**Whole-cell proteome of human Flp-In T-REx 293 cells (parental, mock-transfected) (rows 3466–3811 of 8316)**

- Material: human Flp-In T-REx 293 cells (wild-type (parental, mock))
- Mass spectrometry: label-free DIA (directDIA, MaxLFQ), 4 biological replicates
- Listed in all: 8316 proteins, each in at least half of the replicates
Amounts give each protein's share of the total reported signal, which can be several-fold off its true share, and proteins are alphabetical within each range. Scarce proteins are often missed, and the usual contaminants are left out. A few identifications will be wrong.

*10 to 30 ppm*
gene name	accession	name
AACS	Q86V21	Acetoacetyl-CoA synthetase
AARSD1	Q9BTE6	Alanyl-tRNA editing protein Aarsd1
ACSF2	Q96CM8	Medium-chain acyl-CoA ligase ACSF2, mitochondrial
ACTR5	Q9H9F9	Actin-related protein 5
ADAM17	P78536	Disintegrin and metalloproteinase domain-containing protein 17
ADPGK	Q9BRR6	ADP-dependent glucokinase
AEBP2	Q6ZN18	Zinc finger protein AEBP2
AGRN	O00468	Agrin
AKAP9	Q99996	A-kinase anchor protein 9
AMPD2	Q01433	AMP deaminase 2
ANAPC2	Q9UJX6	Anaphase-promoting complex subunit 2
ANK2	Q01484	Ankyrin-2
ANKMY2	Q8IV38	Ankyrin repeat and MYND domain-containing protein 2
ANKRD52	Q8NB46	Serine/threonine-protein phosphatase 6 regulatory ankyrin repeat subunit C
APC	P25054	Adenomatous polyposis coli protein
ARFGEF2	Q9Y6D5	Brefeldin A-inhibited guanine nucleotide-exchange protein 2
ARHGAP1	Q07960	Rho GTPase-activating protein 1
ARHGAP5	Q13017	Rho GTPase-activating protein 5
ARHGEF7	Q14155	Rho guanine nucleotide exchange factor 7
ARL2BP	Q9Y2Y0	ADP-ribosylation factor-like protein 2-binding protein
ARMC8	Q8IUR7	Armadillo repeat-containing protein 8
ARPC1A	Q92747	Actin-related protein 2/3 complex subunit 1A
ARRDC1	Q8N5I2	Arrestin domain-containing protein 1
ASRGL1	Q7L266	Isoaspartyl peptidase/L-asparaginase
ATF6	P18850	Cyclic AMP-dependent transcription factor ATF-6 alpha
ATF6B	Q99941	Cyclic AMP-dependent transcription factor ATF-6 beta
ATG7	O95352	Ubiquitin-like modifier-activating enzyme ATG7
ATM	Q13315	Serine-protein kinase ATM
ATP11C	Q8NB49	Phospholipid-transporting ATPase IG
ATP6V1D	Q9Y5K8	V-type proton ATPase subunit D
ATR	Q13535	Serine/threonine-protein kinase ATR
ATXN2	Q99700	Ataxin-2
AURKAIP1	Q9NWT8	Small ribosomal subunit protein mS38
B3GALT6	Q96L58	Beta-1,3-galactosyltransferase 6
BABAM2	Q9NXR7	BRISC and BRCA1-A complex member 2
BAP1	Q92560	Ubiquitin carboxyl-terminal hydrolase BAP1
BCL2L13	Q9BXK5	Bcl-2-like protein 13
BICRA	Q9NZM4	BRD4-interacting chromatin-remodeling complex-associated protein
BRAP	Q7Z569	BRCA1-associated protein
BTRC	Q9Y297	F-box/WD repeat-containing protein 1A
C2CD5	Q86YS7	C2 domain-containing protein 5
C3	P01024	Complement C3
CANT1	Q8WVQ1	Soluble calcium-activated nucleotidase 1
CAPN7	Q9Y6W3	Calpain-7
CBS	P35520	Cystathionine beta-synthase
CDC42BPA	Q5VT25	Serine/threonine-protein kinase MRCK alpha
CDK16	Q00536	Cyclin-dependent kinase 16
CDK5RAP2	Q96SN8	CDK5 regulatory subunit-associated protein 2
CDK5RAP3	Q96JB5	CDK5 regulatory subunit-associated protein 3
CDT1	Q9H211	DNA replication factor Cdt1
CDYL	Q9Y232	Chromodomain Y-like protein
CEBPB	P17676	CCAAT/enhancer-binding protein beta
CENPB	P07199	Major centromere autoantigen B
CHEK1	O14757	Serine/threonine-protein kinase Chk1
CHTF18	Q8WVB6	Chromosome transmission fidelity protein 18 homolog
CHUK	O15111	Inhibitor of nuclear factor kappa-B kinase subunit alpha
CKMT2	P17540	Creatine kinase S-type, mitochondrial
CLIP1	P30622	CAP-Gly domain-containing linker protein 1
CMSS1	Q9BQ75	Protein CMSS1
COL4A2	P08572	Collagen alpha-2(IV) chain
COQ7	Q99807	NADPH-dependent 3-demethoxyubiquinone 3-hydroxylase, mitochondrial
CORO1A	P31146	Coronin-1A
COX7A2L	O14548	Cytochrome c oxidase subunit 7A2-like, mitochondrial
CPSF4	O95639	Cleavage and polyadenylation specificity factor subunit 4
CYBA	P13498	Cytochrome b-245 light chain
DACH1	Q9UI36	Dachshund homolog 1
DCAF1	Q9Y4B6	DDB1- and CUL4-associated factor 1
DCAF8	Q5TAQ9	DDB1- and CUL4-associated factor 8
DCUN1D1	Q96GG9	DCN1-like protein 1
DDX11	Q96FC9	ATP-dependent DNA helicase DDX11
DFFA	O00273	DNA fragmentation factor subunit alpha
DGCR8	Q8WYQ5	Microprocessor complex subunit DGCR8
DHX35	Q9H5Z1	Probable ATP-dependent RNA helicase DHX35
DMXL1	Q9Y485	DmX-like protein 1
DNAJC16	Q9Y2G8	DnaJ homolog subfamily C member 16
DNAJC21	Q5F1R6	DnaJ homolog subfamily C member 21
DNASE2	O00115	Deoxyribonuclease-2-alpha
DNM1	Q05193	Dynamin-1
DNMT3A	Q9Y6K1	DNA (cytosine-5)-methyltransferase 3A
DONSON	Q9NYP3	Protein downstream neighbor of Son
DPP3	Q9NY33	Dipeptidyl peptidase 3
DPY19L3	Q6ZPD9	Protein C-mannosyl-transferase DPY19L3
DPYSL4	O14531	Dihydropyrimidinase-related protein 4
DROSHA	Q9NRR4	Ribonuclease 3
E2F3	O00716	Transcription factor E2F3
EFCAB14	O75071	EF-hand calcium-binding domain-containing protein 14
EIF4E2	O60573	Eukaryotic translation initiation factor 4E type 2
EMC7	Q9NPA0	Endoplasmic reticulum membrane protein complex subunit 7
ENPP1	P22413	Ectonucleotide pyrophosphatase/phosphodiesterase family member 1
EPHX4	Q8IUS5	Epoxide hydrolase 4
EPS15	P42566	Epidermal growth factor receptor substrate 15
ERCC4	Q92889	DNA repair endonuclease XPF
FAHD2A	Q96GK7	Oxaloacetate tautomerase FAHD2A, mitochondrial
FAM111B	Q6SJ93	Serine protease FAM111B
FAM120B	Q96EK7	Constitutive coactivator of peroxisome proliferator-activated receptor gamma
FAM184B	Q9ULE4	Protein FAM184B
FAM32A	Q9Y421	Protein FAM32A
FAM91A1	Q658Y4	Protein FAM91A1
FAS	P25445	Tumor necrosis factor receptor superfamily member 6
FBXL20	Q96IG2	F-box/LRR-repeat protein 20
FBXO38	Q6PIJ6	F-box only protein 38
FEM1B	Q9UK73	Protein fem-1 homolog B
FHIP2A	Q5W0V3	FHF complex subunit HOOK interacting protein 2A
FKBP7	Q9Y680	Peptidyl-prolyl cis-trans isomerase FKBP7
FKBP8	Q14318	Peptidyl-prolyl cis-trans isomerase FKBP8
FKRP	Q9H9S5	Ribitol 5-phosphate transferase FKRP
FTSJ1	Q9UET6	tRNA (cytidine(32)/guanosine(34)-2'-O)-methyltransferase
FUT8	Q9BYC5	Alpha-(1,6)-fucosyltransferase
GEMIN8	Q9NWZ8	Gem-associated protein 8
GIT2	Q14161	ARF GTPase-activating protein GIT2
GLT8D1	Q68CQ7	Glycosyltransferase 8 domain-containing protein 1
GMDS	O60547	GDP-mannose 4,6 dehydratase
GNPAT	O15228	Dihydroxyacetone phosphate acyltransferase
GPATCH1	Q9BRR8	G patch domain-containing protein 1
GPRC5A	Q8NFJ5	Retinoic acid-induced protein 3
GPT2	Q8TD30	Alanine aminotransferase 2
GRK2	P25098	Beta-adrenergic receptor kinase 1
GTPBP6	O43824	Putative GTP-binding protein 6
HELZ	P42694	Probable helicase with zinc finger domain
HIP1R	O75146	Huntingtin-interacting protein 1-related protein
HJURP	Q8NCD3	Holliday junction recognition protein
HOMER1	Q86YM7	Homer protein homolog 1
HSD17B7	P56937	3-keto-steroid reductase/17-beta-hydroxysteroid dehydrogenase 7
ICE1	Q9Y2F5	Little elongation complex subunit 1
ICE2	Q659A1	Little elongation complex subunit 2
IDH3G	P51553	Isocitrate dehydrogenase [NAD] subunit gamma, mitochondrial
IFRD2	Q12894	Interferon-related developmental regulator 2
IGF1R	P08069	Insulin-like growth factor 1 receptor
INTS2	Q9H0H0	Integrator complex subunit 2
INTS9	Q9NV88	Integrator complex subunit 9
IPO8	O15397	Importin-8
IRAK1	P51617	Interleukin-1 receptor-associated kinase 1
ITGAV	P06756	Integrin alpha-V
ITPK1	Q13572	Inositol-tetrakisphosphate 1-kinase
ITSN2	Q9NZM3	Intersectin-2
JCAD	Q9P266	Junctional cadherin 5-associated protein
KANSL3	Q9P2N6	KAT8 regulatory NSL complex subunit 3
KATNA1	O75449	Katanin p60 ATPase-containing subunit A1
KBTBD11	O94819	Kelch repeat and BTB domain-containing protein 11
KBTBD6	Q86V97	Kelch repeat and BTB domain-containing protein 6
KIAA1671	Q9BY89	Uncharacterized protein KIAA1671
KIDINS220	Q9ULH0	Kinase D-interacting substrate of 220 kDa
KIF5C	O60282	Kinesin heavy chain isoform 5C
KIF7	Q2M1P5	Kinesin-like protein KIF7
KTI12	Q96EK9	Protein KTI12 homolog
LAMA2	P24043	Laminin subunit alpha-2
LANCL2	Q9NS86	LanC-like protein 2
LCMT1	Q9UIC8	Leucine carboxyl methyltransferase 1
LEF1	Q9UJU2	Lymphoid enhancer-binding factor 1
LIMD1	Q9UGP4	LIM domain-containing protein 1
LMCD1	Q9NZU5	LIM and cysteine-rich domains protein 1
LMO7	Q8WWI1	LIM domain only protein 7
LONP2	Q86WA8	Lon protease homolog 2, peroxisomal
LRFN1	Q9P244	Leucine-rich repeat and fibronectin type III domain-containing protein 1
LSM4	Q9Y4Z0	U6 snRNA-associated Sm-like protein LSm4
MALT1	Q9UDY8	Mucosa-associated lymphoid tissue lymphoma translocation protein 1
MAN1A1	P33908	Mannosyl-oligosaccharide 1,2-alpha-mannosidase IA
MAP7D2	Q96T17	MAP7 domain-containing protein 2
MAPK1	P28482	Mitogen-activated protein kinase 1
MAPK3	P27361	Mitogen-activated protein kinase 3
MAPT	P10636	Microtubule-associated protein tau
MCM3AP	O60318	Germinal-center associated nuclear protein
MCRIP1	C9JLW8	Mapk-regulated corepressor-interacting protein 1
MET	P08581	Hepatocyte growth factor receptor
MGAT1	P26572	Alpha-1,3-mannosyl-glycoprotein 2-beta-N-acetylglucosaminyltransferase
MGRN1	O60291	E3 ubiquitin-protein ligase MGRN1
MGST3	O14880	Glutathione S-transferase 3, mitochondrial
MID1	O15344	E3 ubiquitin-protein ligase Midline-1
MIER1	Q8N108	Mesoderm induction early response protein 1
MPDU1	O75352	Mannose-P-dolichol utilization defect 1 protein
MRI1	Q9BV20	Methylthioribose-1-phosphate isomerase
MRPL17	Q9NRX2	Large ribosomal subunit protein bL17m
MRPL27	Q9P0M9	Large ribosomal subunit protein bL27m
MSI1	O43347	RNA-binding protein Musashi homolog 1
MTERF3	Q96E29	Transcription termination factor 3, mitochondrial
MTERF4	Q7Z6M4	Transcription termination factor 4, mitochondrial
MTNAP1	Q9BSJ5	Mitochondrial nucleoid-associated protein 1
MTO1	Q9Y2Z2	5-taurinomethyluridine-[tRNA] synthase subunit MTO1, mitochondrial
MVD	P53602	Diphosphomevalonate decarboxylase
MYCBP2	O75592	E3 ubiquitin-protein ligase MYCBP2
NAA35	Q5VZE5	N-alpha-acetyltransferase 35, NatC auxiliary subunit
NAGK	Q9UJ70	N-acetyl-D-glucosamine kinase
NCAPH2	Q6IBW4	Condensin-2 complex subunit H2
NDUFC2	O95298	NADH dehydrogenase [ubiquinone] 1 subunit C2
NDUFS8	O00217	NADH dehydrogenase [ubiquinone] iron-sulfur protein 8, mitochondrial
NEK7	Q8TDX7	Serine/threonine-protein kinase Nek7
NFKBIB	Q15653	NF-kappa-B inhibitor beta
NFU1	Q9UMS0	NFU1 iron-sulfur cluster scaffold homolog, mitochondrial
NGLY1	Q96IV0	Peptide-N(4)-(N-acetyl-beta-glucosaminyl)asparagine amidase
NKAPD1	Q6ZUT1	Uncharacterized protein NKAPD1
NOPCHAP1	Q8N5I9	NOP protein chaperone 1
NR2C2AP	Q86WQ0	Nuclear receptor 2C2-associated protein
NUB1	Q9Y5A7	NEDD8 ultimate buster 1
NUBP2	Q9Y5Y2	Cytosolic Fe-S cluster assembly factor NUBP2
ORC5	O43913	Origin recognition complex subunit 5
OTUD4	Q01804	OTU domain-containing protein 4
P3H4	Q92791	Endoplasmic reticulum protein SC65
PALD1	Q9ULE6	Paladin
PAPOLG	Q9BWT3	Poly(A) polymerase gamma
PARP2	Q9UGN5	Poly [ADP-ribose] polymerase 2
PAXIP1	Q6ZW49	PAX-interacting protein 1
PCGF3	Q3KNV8	Polycomb group RING finger protein 3
PDCL3	Q9H2J4	Phosducin-like protein 3
PEX6	Q13608	Peroxisomal ATPase PEX6
PGGT1B	P53609	Geranylgeranyl transferase type-1 subunit beta
PHKG2	P15735	Phosphorylase b kinase gamma catalytic chain, liver/testis isoform
PHPT1	Q9NRX4	14 kDa phosphohistidine phosphatase
PIAS1	O75925	E3 SUMO-protein ligase PIAS1
PIAS2	O75928	E3 SUMO-protein ligase PIAS2
PIP4K2B	P78356	Phosphatidylinositol 5-phosphate 4-kinase type-2 beta
PIP5K1A	Q99755	Phosphatidylinositol 4-phosphate 5-kinase type-1 alpha
PKMYT1	Q99640	Membrane-associated tyrosine- and threonine-specific cdc2-inhibitory kinase
PLCB1	Q9NQ66	1-phosphatidylinositol 4,5-bisphosphate phosphodiesterase beta-1
PLCG1	P19174	1-phosphatidylinositol 4,5-bisphosphate phosphodiesterase gamma-1
PLEKHA1	Q9HB21	Pleckstrin homology domain-containing family A member 1
PLS1	Q14651	Plastin-1
POLE2	P56282	DNA polymerase epsilon subunit 2
POLR2J	P52435	DNA-directed RNA polymerase II subunit RPB11-a
POLR3B	Q9NW08	DNA-directed RNA polymerase III subunit RPC2
POU3F2	P20265	POU domain, class 3, transcription factor 2
PPFIBP1	Q86W92	Liprin-beta-1
PPM1D	O15297	Protein phosphatase 1D
PPM1L	Q5SGD2	Protein phosphatase 1L
PPP1R9A	Q9ULJ8	Neurabin-1
PPP2R1B	P30154	Serine/threonine-protein phosphatase 2A 65 kDa regulatory subunit A beta isoform
PPP2R5A	Q15172	Serine/threonine-protein phosphatase 2A 56 kDa regulatory subunit alpha isoform
PPP2R5E	Q16537	Serine/threonine-protein phosphatase 2A 56 kDa regulatory subunit epsilon isoform
PPP4R3B	Q5MIZ7	Serine/threonine-protein phosphatase 4 regulatory subunit 3B
PREP	P48147	Prolyl endopeptidase
PREPL	Q4J6C6	Prolyl endopeptidase-like
PRKAR2B	P31323	cAMP-dependent protein kinase type II-beta regulatory subunit
PRUNE1	Q86TP1	Exopolyphosphatase PRUNE1
PSMG3	Q9BT73	Proteasome assembly chaperone 3
PTK2	Q05397	Focal adhesion kinase 1
PTPN2	P17706	Tyrosine-protein phosphatase non-receptor type 2
PTPRA	P18433	Receptor-type tyrosine-protein phosphatase alpha
PTPRD	P23468	Receptor-type tyrosine-protein phosphatase delta
PTPRF	P10586	Receptor-type tyrosine-protein phosphatase F
PUM1	Q14671	Pumilio homolog 1
PUS7L	Q9H0K6	Pseudouridylate synthase PUS7L
QSER1	Q2KHR3	Glutamine and serine-rich protein 1
RAB4B	P61018	Ras-related protein Rab-4B
RABEP1	Q15276	Rab GTPase-binding effector protein 1
RABEPK	Q7Z6M1	Rab9 effector protein with kelch motifs
RABGGTA	Q92696	Geranylgeranyl transferase type-2 subunit alpha
RANBP9	Q96S59	Ran-binding protein 9
RELA	Q04206	Transcription factor p65
RINT1	Q6NUQ1	RAD50-interacting protein 1
RIOK2	Q9BVS4	Serine/threonine-protein kinase RIO2
RLF	Q13129	Zinc finger protein Rlf
RMND1	Q9NWS8	Required for meiotic nuclear division protein 1 homolog
RNF113A	O15541	E3 ubiquitin-protein ligase RNF113A
ROR2	Q01974	Tyrosine-protein kinase transmembrane receptor ROR2
RPS9	P46781	Small ribosomal subunit protein uS4
RUFY1	Q96T51	RUN and FYVE domain-containing protein 1
SASS6	Q6UVJ0	Spindle assembly abnormal protein 6 homolog
SCAF4	O95104	SR-related and CTD-associated factor 4
SCD5	Q86SK9	Stearoyl-CoA desaturase 5
SCYL2	Q6P3W7	SCY1-like protein 2
SELENOO	Q9BVL4	Protein adenylyltransferase SelO, mitochondrial
SESN2	P58004	Sestrin-2
SH3BGRL	O75368	Adapter SH3BGRL
SH3BGRL2	Q9UJC5	SH3 domain-binding glutamic acid-rich-like protein 2
SHKBP1	Q8TBC3	SH3KBP1-binding protein 1
SIVA1	O15304	Apoptosis regulatory protein Siva
SLAIN1	Q8ND83	SLAIN motif-containing protein 1
SLAIN2	Q9P270	SLAIN motif-containing protein 2
SLC25A30	Q5SVS4	Kidney mitochondrial carrier protein 1
SLC39A10	Q9ULF5	Zinc transporter ZIP10
SLC6A8	P48029	Sodium- and chloride-dependent creatine transporter 1
SLC9A6	Q92581	Sodium/hydrogen exchanger 6
SMYD5	Q6GMV2	Protein-lysine N-trimethyltransferase SMYD5
SNX4	O95219	Sorting nexin-4
SORBS1	Q9BX66	Sorbin and SH3 domain-containing protein 1
SORBS3	O60504	Vinexin
SPC25	Q9HBM1	Kinetochore protein Spc25
SPG7	Q9UQ90	Mitochondrial inner membrane m-AAA protease component paraplegin
SPRYD4	Q8WW59	SPRY domain-containing protein 4
SPTY2D1	Q68D10	Protein SPT2 homolog
STAG1	Q8WVM7	Cohesin subunit SA-1
STRN3	Q13033	Striatin-3
SUMF1	Q8NBK3	Formylglycine-generating enzyme
SUOX	P51687	Sulfite oxidase, mitochondrial
SYNGR2	O43760	Synaptogyrin-2
SYNJ2BP	P57105	Synaptojanin-2-binding protein
TADA2B	Q86TJ2	Transcriptional adapter 2-beta
TAF4	O00268	Transcription initiation factor TFIID subunit 4
TAF5L	O75529	TAF5-like RNA polymerase II p300/CBP-associated factor-associated factor 65 kDa subunit 5L
TAF9	Q16594	Transcription initiation factor TFIID subunit 9
TAMM41	Q96BW9	Phosphatidate cytidylyltransferase, mitochondrial
TANC1	Q9C0D5	Protein TANC1
TAPT1	Q6NXT6	Transmembrane anterior posterior transformation protein 1 homolog
TBC1D23	Q9NUY8	TBC1 domain family member 23
TDP2	O95551	Tyrosyl-DNA phosphodiesterase 2
TEDC1	Q86SX3	Tubulin epsilon and delta complex protein 1
THG1L	Q9NWX6	Probable tRNA(His) guanylyltransferase
THOC5	Q13769	THO complex subunit 5
TIPIN	Q9BVW5	TIMELESS-interacting protein
TK1	P04183	Thymidine kinase, cytosolic
TLE1	Q04724	Transducin-like enhancer protein 1
TMEM263	Q8WUH6	Transmembrane protein 263
TMEM33	P57088	Transmembrane protein 33
TNRC6A	Q8NDV7	Trinucleotide repeat-containing gene 6A protein
TOP3A	Q13472	DNA topoisomerase 3-alpha
TRIM32	Q13049	E3 ubiquitin-protein ligase TRIM32
TRIOBP	Q9H2D6	TRIO and F-actin-binding protein
TRMT6	Q9UJA5	tRNA (adenine(58)-N(1))-methyltransferase non-catalytic subunit TRM6
TRPS1	Q9UHF7	Zinc finger transcription factor Trps1
TSPYL1	Q9H0U9	Testis-specific Y-encoded-like protein 1
TTC13	Q8NBP0	Tetratricopeptide repeat protein 13
TTC33	Q6PID6	Tetratricopeptide repeat protein 33
TUT4	Q5TAX3	Terminal uridylyltransferase 4
TWF2	Q6IBS0	Twinfilin-2
TXNRD2	Q9NNW7	Thioredoxin reductase 2, mitochondrial
TYW1	Q9NV66	S-adenosyl-L-methionine-dependent tRNA 4-demethylwyosine synthase TYW1
UBN1	Q9NPG3	Ubinuclein-1
UBR5	O95071	E3 ubiquitin-protein ligase UBR5
UBXN7	O94888	UBX domain-containing protein 7
UNC119B	A6NIH7	Protein unc-119 homolog B
UNK	Q9C0B0	RING finger protein unkempt homolog
USP19	O94966	Ubiquitin carboxyl-terminal hydrolase 19
USP3	Q9Y6I4	Ubiquitin carboxyl-terminal hydrolase 3
VANGL1	Q8TAA9	Vang-like protein 1
VKORC1	Q9BQB6	Vitamin K epoxide reductase complex subunit 1
VPS16	Q9H269	Vacuolar protein sorting-associated protein 16 homolog
VPS18	Q9P253	Vacuolar protein sorting-associated protein 18 homolog
VPS25	Q9BRG1	Vacuolar protein-sorting-associated protein 25
VPS28	Q9UK41	Vacuolar protein sorting-associated protein 28 homolog
VRK3	Q8IV63	Serine/threonine-protein kinase VRK3
WASF1	Q92558	Actin-binding protein WASF1
WASL	O00401	Actin nucleation-promoting factor WASL
WDCP	Q9H6R7	WD repeat and coiled-coil-containing protein
WDR55	Q9H6Y2	WD repeat-containing protein 55
WDR83	Q9BRX9	WD repeat domain-containing protein 83
WDR89	Q96FK6	WD repeat-containing protein 89
YY1	P25490	Transcriptional repressor protein YY1
ZBTB9	Q96C00	Zinc finger and BTB domain-containing protein 9
ZC3H3	Q8IXZ2	Zinc finger CCCH domain-containing protein 3
ZDHHC20	Q5W0Z9	Palmitoyltransferase ZDHHC20
ZDHHC6	Q9H6R6	Palmitoyltransferase ZDHHC6
ZFAND5	O76080	AN1-type zinc finger protein 5
ZFP91	Q96JP5	E3 ubiquitin-protein ligase ZFP91
ZNF106	Q9H2Y7	Zinc finger protein 106
ZNF644	Q9H582	Zinc finger protein 644
ZNHIT1	O43257	Zinc finger HIT domain-containing protein 1
ZYX	Q15942	Zyxin